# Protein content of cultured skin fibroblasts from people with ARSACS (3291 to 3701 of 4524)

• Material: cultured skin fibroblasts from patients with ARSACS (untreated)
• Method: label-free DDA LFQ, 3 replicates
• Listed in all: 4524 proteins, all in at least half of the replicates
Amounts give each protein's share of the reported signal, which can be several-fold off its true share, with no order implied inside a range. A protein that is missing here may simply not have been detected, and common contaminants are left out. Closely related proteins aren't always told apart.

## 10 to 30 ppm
• AAMDC
• AATF
• ACACA
• ACOT8
• ACOX3
• ACSL1
• AFG2A
• AGAP3
• AGK
• AGO2
• AGPAT1
• AHCTF1
• AK4
• AMDHD2
• AMPD3
• ANKRD28
• ANTXR2
• APLP2
• APOO
• ARAF
• ARAP1
• ARHGAP22
• ARHGEF40
• ARMC10
• ARMC6
• ARMH3
• ASH2L
• ATP1B1
• BABAM1
• BCAT2
• BCL2L1
• BCS1L
• BMS1
• BNIP1
• BRD4
• BYSL
• C2CD2L
• C8orf33
• CALCOCO2
• CARD19
• CASP6
• CBL
• CCDC25
• CCDC43
• CCDC9
• CCZ1/CCZ1B
• CD248
• CD2BP2
• CDC42BPA
• CDK17
• CDK5
• CDK7
• CDKN2AIP
• CDS2
• CEBPZ
• CHMP2B
• CHST14
• CIAPIN1
• CLCN7
• CNOT7
• COG1
• COG2
• COG3
• COG5
• COL4A2
• COL7A1
• COPRS
• CPSF2
• CPSF3
• CREG1
• CRLF3
• CRYBG1
• CSNK1D/CSNK1E
• CTBS
• CTIF
• CYLD
• DAGLB
• DARS2
• DCAF8
• DDI2
• DDX24
• DDX27
• DDX50
• DDX54
• DDX56
• DGKZ/DGKI
• DHCR24
• DHCR7
• DHRS7B
• DHX16
• DKK3
• DLGAP5
• DNAJB12
• DNAJB2
• DNAJC17
• DNAJC19
• DNTTIP2
• DOCK10
• DOK1
• DPH5
• EARS2
• EHBP1L1
• EIF4E2
• ELOA
• ELP2
• EMG1
• EML3
• EPB41L1
• EPS8
• ERAP1
• ERCC3
• ETFDH
• EXOC6B
• F3
• FADD
• FAF1
• FAM83G
• FAM91A1
• FBXO7
• FMN2
• FMNL3
• FNTB
• FRG1
• FTSJ1
• FYCO1
• GALNT6
• GCC2
• GEMIN4
• GEMIN5
• GLT8D1
• GNL2
• GNPAT
• GPAT4
• GRAMD1B
• GRIPAP1
• GTPBP1
• HACD2
• HDAC7
• HDHD5
• HGSNAT
• HIF1AN
• HIKESHI
• HPS3
• HTRA1
• HYCC1
• HYI
• IFI35
• IL17RA
• ILKAP
• IMP3
• IMP4
• INPPL1
• IPO13
• IRF2BPL
• IRS2
• ISYNA1
• ITGA4
• ITM2B
• KCTD10
• KCTD21/KCTD1
• KCTD9
• KDM3B
• KIAA2013
• KIF13A
• KIF1B
• KIF1C
• KIF23
• KIF2C
• KLC2
• KRR1
• LBR
• LEMD3
• LGALS8
• LLGL1
• LMOD1
• LPCAT1
• LPO
• LRP10
• LRRC41
• LSM14B
• LTV1
• MAGED1
• MAN1A1
• MAP3K20
• MAPK7
• MAPK9
• MAPRE3
• MARK2
• MCCC2
• MCMBP
• MCU
• METTL26
• METTL3
• MGME1
• MGMT
• MICALL1
• MICALL2
• MICU1
• MICU2
• MINDY3
• MINK1
• MLF2
• MLPH
• MOCOS
• MOXD1
• MPDZ
• MRPL1
• MRPL14
• MRPL16
• MRPL17
• MRPL23
• MRPL44
• MRPL45
• MRPL9
• MRPS10
• MRPS16
• MRPS2
• MRPS31
• MRPS34
• MRPS7
• MSTO1
• MTCL1
• MTR
• MTRES1
• MTRR
• NADK2
• NAGLU
• NAPRT
• NCALD
• NCAM1
• NCAPH
• NCOR2
• NELFE
• NFKBIA
• NFS1
• NIP7
• NMI
• NOB1
• NOC3L
• NOC4L
• NOL11
• NOL6
• NOL7
• NOL9
• NOLC1
• NOP14
• NOP16
• NOTCH2
• NRBF2
• NRM
• NSMAF
• NT5C3A
• NT5DC2
• NTM
• NUDT4/NUDT4B
• NUP188
• NXF1
• OCRL
• ODR4
• OTUD7B
• PAIP2
• PAM
• PAPOLA
• PARVB
• PDZD11
• PEX3
• PHAX
• PHF6
• PIGT
• PIP4P1
• PIP5K1A
• PIP5K1C
• PIPSL
• PKD2
• PLCD3
• PLCG1
• PLEKHM2
• PLPP3
• PLSCR1
• PMM1
• PNO1
• POGLUT2
• POP7
• PPP1R21
• PRKACB
• PRKD1
• PRRX2
• PRXL2B
• PSD3
• PSMG2
• PSMG3
• PTDSS2
• PTPN9
• PUDP
• QPCTL
• QRICH1
• RAD21
• RANBP9
• RASSF8
• RAVER1
• RBBP5
• RBM26
• RBM42
• RBPJ
• RDH14
• REPS1
• RHOT1
• RHOT2
• RNF14
• RNF20
• ROMO1
• RPAP3
• RPP30
• RPP40
• RRP1B
• SAMD4B
• SAMD9L
• SCD5
• SCO1
• SCO2
• SDC2
• SEC23B
• SELENOH
• SELENOK
• SELENOW
• SHFL
• SHOC2
• SIL1
• SIRT2
• SLC25A10
• SLC25A13
• SLC35A4
• SLC39A13
• SLC4A2
• SLC9A6
• SMARCB1
• SMCHD1
• SMG9
• SNX8
• SPECC1L
• SPNS1
• SPRYD4
• SSU72
• ST7
• STAG2
• STARD13
• STK25
• STRIP1
• STX18
• SUGP2
• SULF1
• SUMF1
• SYNJ2
• SZRD1
• TACC1
• TAOK3
• TBL3
• TCAF1
• TEX10
• TGFBRAP1
• THOC1
• THOC2
• THOC3
• THUMPD3
• TIMMDC1
• TIMP2
• TJAP1
• TMEM126A
• TMEM30A
• TMEM70
• TP53RK
• TRIM26
• TRIM3
• TSC22D4
• TSR2
• TSSC4
• TTYH3
• TXNL4A
• UBA7
• UBE2J1
• UBE2Q1
• UBE4A
• UBE4B
• UBL7
• UBR1
• UGGT2
• UTP15
• UTP6
• VAMP5
• VPS41
• VPS50
• VPS52
• VPS53
• VRK1
• VTI1A
• WASHC3
• WASL
• WBP1
• WDR45
• WDR47
• WDR55
• XIAP
• XYLB
• YIPF3
• YY1/YY2
• ZC3H14
• ZC3HAV1L
• ZFYVE1
• ZHX3
• ZNF428
• ZNF638